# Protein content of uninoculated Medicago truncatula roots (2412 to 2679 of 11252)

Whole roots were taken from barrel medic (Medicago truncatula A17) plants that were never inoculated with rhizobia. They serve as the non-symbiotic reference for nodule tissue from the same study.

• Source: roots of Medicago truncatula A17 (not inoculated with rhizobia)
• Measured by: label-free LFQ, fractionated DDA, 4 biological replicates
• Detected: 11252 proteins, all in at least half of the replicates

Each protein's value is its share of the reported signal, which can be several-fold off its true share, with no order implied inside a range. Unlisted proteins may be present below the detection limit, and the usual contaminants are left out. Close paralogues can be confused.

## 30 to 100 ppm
• 11405207 – O-glycosyl hydrolase family 17 protein
• 11405273 – Putative Ubiquitin-binding domain-containing protein
• 11405556 – Putative anthocyanidin 3-O-glucoside 2-O-glucosyltransferase
• 11405787 – Putative phosphotransferase with a phosphate group as acceptor
• 11406671 – Coronatine-insensitive protein
• 11406674 – Chlorophyll a-b binding protein, chloroplastic
• 11406894 – Enoyl-CoA hydratase/isomerase family protein
• 11407899 – Acyl-CoA-binding domain protein
• 11408162 – Flavanone-3-hydroxylase
• 11409402 – Plant intracellular ras group-related LRR protein
• 11409774 – DUF640 family protein
• 11409983 – Plastocyanin-like domain protein
• 11410950 – Lipid transfer protein
• 11411259 – DUF538 family protein
• 11411402 – Pyruvate dehydrogenase E1 component subunit beta
• 11411828 – Beta-ureidopropionase-like protein
• 11412003 – Putative vesicle-associated membrane-protein-associated protein
• 11412983 – Putative 2-methylene-furan-3-one reductase
• 11413488 – Putative tetratricopeptide-like helical domain-containing protein
• 11415044 – Plant intracellular ras-group-related LRR protein
• 11415491 – DNA-binding protein alba protein
• 11415678 – Putative universal stress protein A
• 11415708 – Putative cyanohydrin beta-glucosyltransferase
• 11415945 – GRAS family transcription factor
• 11416954 – Putative cyanohydrin beta-glucosyltransferase
• 11417231 – Expansin
• 11417344 – Plant invertase/pectin methylesterase inhibitor
• 11417615 – Putative small GTPase superfamily, P-loop containing nucleoside triphosphate hydrolase
• 11419056 – Emp24/gp25L/p24 family protein
• 11419485 – AAA ATPase; 26S proteasome subunit P45
• 11419582 – Oligosaccharyltransferase subunit STT3
• 11419892 – Peptidylprolyl isomerase
• 11419981 – Dynamin 4C-like protein
• 11421464 – Dihydropyrimidinase
• 11421556 – Putative hexosyltransferase
• 11421774 – 2-methoxy-6-polyprenyl-1,4-benzoquinol methylase, mitochondrial
• 11421840 – Putative small GTPase superfamily, P-loop containing nucleoside triphosphate hydrolase
• 11422155 – Zinc-binding alcohol dehydrogenase family protein
• 11422221 – Putative alcohol dehydrogenase
• 11422473 – Chlorophyll a-b binding protein, chloroplastic
• 11422615 – Import component Toc86/159, G and M domain protein
• 11423768 – Cytochrome b5-like heme/steroid-binding domain protein
• 11423941 – Enoyl-CoA hydratase/isomerase family protein
• 11424015 – Exocyst complex subunit SEC6, putative
• 11424057 – Syntaxin of plants 122 protein
• 11424167 – Anthocyanin 5-aromatic acyltransferase
• 11424480 – Calcium-binding EF hand protein, putative
• 11424555 – AKIN beta1
• 11425190 – Phosphomevalonate kinase
• 11425676 – Arabinose kinase-like protein
• 11426321 – Ankyrin domain protein
• 11426738 – Mitochondrial fission 1 protein
• 11426959 – Iron-regulated ABC transporter ATPase protein
• 11426962 – Putative vacuolar protein sorting-associated protein
• 11427260 – Putative EGF-like calcium-binding domain, PA domain, thioredoxin-like protein
• 11427277 – Brefeldin A-inhibited guanine nucleotide-exchange protein
• 11427442 – Thioredoxin
• 11427477 – Putative RNA-binding motif protein
• 11427482 – UDP-glucose 4-epimerase
• 11428063 – DNA-directed RNA polymerase subunit beta
• 11428157 – Papain family cysteine protease
• 11428920 – AT-hook motif nuclear-localized protein
• 11429143 – Aminopeptidase
• 11429397 – GDP-mannose 4,6 dehydratase-like protein
• 11429886 – Nuclear pore complex Nup205-like protein
• 11429926 – CCR4-NOT transcription complex protein, putative
• 11430124 – Pyridoxal kinase
• 11430289 – Eukaryotic aspartyl protease family protein
• 11430503 – Negative cofactor 2 transcriptional co-repressor, putative
• 11430756 – Putative Gnk2-like domain-containing protein
• 11430803 – Putative transcription factor C3H family
• 11430972 – Putative NAD(P)-binding domain-containing protein
• 11431272 – Acetyl-CoA carboxylase, putative
• 11432056 – Isopenicillin N epimerase-like protein
• 11432390 – ER membrane protein complex subunit-like protein
• 11432712 – ABC transporter F family-like protein
• 11432730 – Putative nucleotide-binding alpha-beta plait domain-containing protein
• 11432815 – Pectinesterase
• 11432996 – Glycosyltransferase
• 11433144 – Sucrose synthase
• 11433415 – 60S ribosomal protein L36a
• 11435568 – LRR receptor-like kinase
• 11436086 – Glycoside hydrolase family 3 protein
• 11436305 – Putative nucleotide-binding alpha-beta plait domain-containing protein
• 11436326 – NEDD8-activating enzyme E1 catalytic subunit
• 11437134 – Clathrin-adaptor medium chain AP-2
• 11437146 – Cytochrome P450 family monooxygenase
• 11437528 – Tyrosine kinase family protein
• 11437530 – Glyceraldehyde-3-phosphate dehydrogenase
• 11437746 – Chromosome region maintenance protein 1/exportin
• 11439020 – Adenine phosphoribosyltransferase-like protein
• 11439216 – Biotin synthase
• 11439352 – PAP fibrillin
• 11440203 – Aldo/keto reductase family oxidoreductase
• 11440234 – Nucleosome/chromatin assembly factor group protein
• 11440592 – ATP synthase E chain
• 11440720 – Mediator of RNA polymerase II transcription subunit 36a
• 11441389 – Putative Zinc finger, ZPR1-type
• 11441408 – CXE carboxylesterase
• 11441465 – Protein phosphatase 2C-like protein
• 11442062 – Pectin acetylesterase
• 11442328 – Putative Red chlorophyll catabolite reductase
• 11442359 – Biotin carboxyl carrier protein of acetyl-CoA carboxylase
• 11443421 – Serine/threonine-protein phosphatase
• 11443440 – Glycoprotein 3-alpha-L-fucosyltransferase A
• 11443713 – Chaperone DnaJ domain protein
• 11443831 – Putative non-specific serine/threonine protein kinase
• 11444562 – Heterogeneous nuclear ribonucleoprotein
• 11444832 – Calcium-dependent lipid-binding (CaLB domain) family protein
• 11445165 – Serine/threonine-protein phosphatase 2A activator
• 11445852 – Translation machinery-associated protein 22
• 11446333 – Transmembrane protein, putative
• 11446438 – Methylcrotonyl-CoA carboxylase beta chain, putative
• 25480815 – Complex 1 protein, LYR family protein
• 25482440 – Receptor-like kinase plant, putative
• 25482526 – Caleosin
• 25482732 – Kunitz type trypsin inhibitor / Alpha-fucosidase
• 25483211 – DUF155 family protein
• 25483290 – Polyglutamine-binding protein
• 25484078 – Lung seven transmembrane receptor family protein
• 25484422 – Electron transfer flavoprotein subunit beta
• 25484475 – ADP-ribosylation factor-like protein A1D
• 25484558 – FAS-associated factor 2-B-like protein
• 25484565 – Hop-interacting protein THI002
• 25485754 – Selenoprotein O
• 25485929 – D-erythro-sphingosine kinase/diacylglycerol kinase
• 25486353 – Cyclin-dependent kinase
• 25486474 – Charged multivesicular body protein
• 25487042 – Glutathione S-transferase, amino-terminal domain protein
• 25487119 – Calcium-dependent lipid-binding domain protein
• 25487269 – Proliferation-associated 2G4-like protein
• 25487392 – Putative TRAPP II complex, TRAPPC10 protein
• 25487515 – Arogenate dehydratase
• 25488210 – Putative EGF-like calcium-binding domain, PA domain-containing protein
• 25488300 – Cytochrome P450 family protein
• 25488496 – COP9 signalosome complex subunit 6
• 25488672 – LRR and ubiquitin-like domain plant-like protein
• 25488904 – Putative peptidase S10, serine carboxypeptidase, alpha/Beta hydrolase
• 25488912 – 3-hydroxyisobutyryl-CoA hydrolase-like protein
• 25489027 – Long chain base biosynthesis protein 1a
• 25489268 – Calcium-dependent lipid-binding (CaLB domain) family protein
• 25489280 – DegP protease-like protein
• 25490283 – Prolyl oligopeptidase-like protein
• 25490324 – Calcium-binding EF hand protein
• 25490993 – Kae1-associated kinase Bud32
• 25491446 – PHD finger alfin-like protein
• 25491535 – Glutathione S-transferase, amino-terminal domain protein
• 25492484 – Pathogenesis-related thaumatin family protein
• 25493270 – Ubiquinol oxidase
• 25493331 – Putative sec1-like protein
• 25494153 – Putative TMEM14 family protein
• 25494434 – Putative (S)-norcoclaurine synthase
• 25494435 – Putative (S)-norcoclaurine synthase
• 25495139 – Putative nucleotide-binding alpha-beta plait domain-containing protein
• 25495140 – Embryo defective 3012 protein
• 25495960 – Glycosyltransferase
• 25497008 – LRR receptor-like kinase plant
• 25497023 – Complex I subunit
• 25497103 – Heat shock protein 81-2
• 25497640 – PPR containing plant protein
• 25498588 – Delta-1-pyrroline-5-carboxylate synthase
• 25499014 – Eukaryotic translation initiation factor 3 subunit M
• 25499410 – Peptidyl-prolyl cis-trans isomerase
• 25499412 – mRNA-decapping enzyme-like protein
• 25499508 – 7,8-dihydroneopterin aldolase
• 25499686 – Ankyrin repeat protein
• 25500074 – Patatin
• 25500191 – Signal transducer, putative
• 25500194 – NADP-dependent alkenal double bond reductase
• 25500213 – LRR receptor-like kinase
• 25500328 – Putative RIN4, pathogenic type III effector avirulence factor Avr cleavage
• 25500443 – Beta-galactosidase
• 25500446 – Transmembrane 9 superfamily member
• 25500561 – Exocyst subunit Exo70 family protein
• 25500968 – Anion-transporting ATPase
• 25501157 – Hsp20/alpha crystallin family protein
• 25501703 – Signal recognition particle subunit SRP72
• 25501710 – Small nuclear ribonucleoprotein-associated protein
• 25501802 – Glutathione S-transferase
• 25501827 – Putative sieve element occlusion
• 25502450 – Transmembrane protein, putative
• A0A072TL56 – LRR receptor-like kinase plant-like protein
• A0A072TLP7 – Plant/F1L3-4 protein, putative
• A0A072TRL3 – Amine oxidase
• A0A072TWZ7 – 5-hydroxyisourate hydrolase
• A0A072TX14 – Pectinesterase
• A0A072U2N8 – Dehydrogenase/reductase SDR family protein
• A0A072U4V5 – RNA-binding (RRM/RBD/RNP motif) family protein
• A0A072U4X7 – DUF538 family protein
• A0A072UPN1 – Triose phosphate/phosphate translocator
• A0A072UQ05 – Putative exportin-1/Importin-beta
• A0A072US32 – Class II knotted-like homeobox protein
• A0A072USZ7 – Endo-1,3-1,4-beta-D-glucanase-like protein
• A0A072UT92 – Histone-arginine methyltransferase, putative
• A0A072UV45 – Flavonol synthase/flavanone 3-hydroxylase
• A0A072V3H1 – Myosin family XI heavy chain
• A0A072VG20 – Putative UDP-arabinose 4-epimerase
• A0A072VIJ1 – Acyl-protein thioesterase
• A0A072VPI1 – Exocyst complex component SEC5
• A0A072VQ05 – Vacuolar protein sorting-associated protein
• A0A072VQH4 – MFS transporter
• A0A072VR25 – Putative vacuole morphology and inheritance protein
• B7FGF1 – Ribosomal protein L37
• B7FII7 – Putative riboflavin kinase
• bas1 – Terpene cyclase/mutase family member
• CYP83E9 – Cytochrome P450 family 71 protein
• G7I4B6 – Signal peptide peptidase-like protein
• G7I7N4 – Chorismate mutase
• G7IFT4 – LRR receptor-like kinase
• G7IL97 – Peroxidase
• G7ILE5 – NADPH-dependent quinone oxidoreductase
• G7IN26 – Pumilio-family RNA-binding repeatprotein
• G7INW0 – Calmodulin-binding transcription activator 1
• G7IQZ2 – LRR receptor-like kinase
• G7J055 – U2 snRNP auxilliary factor, large subunit, splicing factor
• G7J2N5 – CDPK-related kinase
• G7J506 – Delta-aminolevulinic acid dehydratase
• G7J5H4 – Kinesin light chain
• G7J5P8 – NAD(P)H-hydrate epimerase
• G7J7I4 – MCT-like PUA RNA-binding-domain protein
• G7JAD6 – CC1-like splicing factor
• G7JHL9 – LRR receptor-like kinase
• G7JS13 – Phosphopantothenate-cysteine ligase-like protein
• G7JYK5 – Inhibitor of apoptosis-promoting Bax1 protein
• G7K028 – Phosphoinositide phosphatase SAC1
• G7K2C5 – Putative major facilitator, sugar transporter, major facilitator superfamily
• G7K802 – Putative Sec8 exocyst complex component specific domain-containing protein
• G7KFQ4 – Microsomal glutathione S-transferase, putative
• G7KHL7 – PWWP domain protein
• G7KJH1 – Alpha-mannosidase
• G7KKL6 – NBS-LRR resistance protein
• G7KZK2 – CLIP-associating-like protein
• G7L3I0 – Malic enzyme
• G7L865 – Lactoylglutathione lyase
• G7LAU9 – Putative nucleotide-binding alpha-beta plait domain-containing protein
• G7LHQ5 – ADP-ribosylation factor GTPase-activating protein AGD10
• G7LIK7 – Isochorismatase hydrolase family protein
• G7ZWM1 – Coiled-coil protein
• GGPPS – Geranylgeranyl pyrophosphate synthase
• Glb1-3 – Anaerobic nitrite reductase Glb1-3
• HPD – 4-hydroxyphenylpyruvate dioxygenase
• I3SJZ9 – HR-like lesion-inducing protein
• I3SSC7 – Outer envelope pore protein
• I3SZG9 – Chlorophyll a-b binding protein, chloroplastic
• MTR_1g021500 – Plant-specific B3-DNA-binding domain protein
• MTR_1g100110 – Malectin/receptor-like kinase family protein
• MTR_3g011820 – Multidrug resistance protein ABC transporter family protein
• MTR_3g015080 – Terpene synthase, putative
• MTR_3g100110 – RAB geranylgeranyl transferase alpha protein
• MTR_4g039430 – Peptidylprolyl isomerase
• MTR_4g093750 – Dynamin 3A-like protein
• MTR_4g112045 – DnaJ heat shock amino-terminal domain protein
• MTR_4g134550 – NADH-ubiquinone oxidoreductase B12 subunit family protein
• MTR_6g015780 – RALF
• MTR_6g033405 – Transmembrane protein, putative
• MTR_6g069660 – Fructose-bisphosphate aldolase class-II protein
• MTR_7g006260 – Isocitrate lyase and phosphorylmutase
• MTR_7g045280 – Structural constituent of nuclear pore protein, putative
• MTR_7g068890 – Phosphoinositide phosphatase SAC1
• MTR_7g094600 – Glutathione peroxidase
• MTR_7g108810 – Pre-mRNA-splicing factor SF2-like protein
• MTR_7g114210 – Putative transport protein particle (TRAPP) component
• MTR_7g114370 – Transducin/WD40 repeat protein
• MTR_8g027905 – Glycosyltransferase family 28 protein
• MTR_8g085640 – Translation initiation factor eIF-2B gamma subunit
• Q2HTI2 – 1-aminocyclopropane-1-carboxylate oxidase
• Q2HVB5 – 50S ribosomal protein L25, putative
• RAN – Importin beta-3, putative